**RE12806p (SmydA-3) in Drosophila melanogaster**

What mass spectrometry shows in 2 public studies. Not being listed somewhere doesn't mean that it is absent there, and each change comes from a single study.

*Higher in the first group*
whole third instar Drosophila melanogaster larvae; heterozygous dilp1 mutation vs mtDNA mutator alone: 2.9-fold (n=4)

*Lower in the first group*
indirect flight muscles of adult Drosophila melanogaster; salm knockdown vs wild type: 7.2-fold (n=2)

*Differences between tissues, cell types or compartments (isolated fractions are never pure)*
Drosophila melanogaster; jump muscle vs flight muscle: 8.4-fold lower (n=2)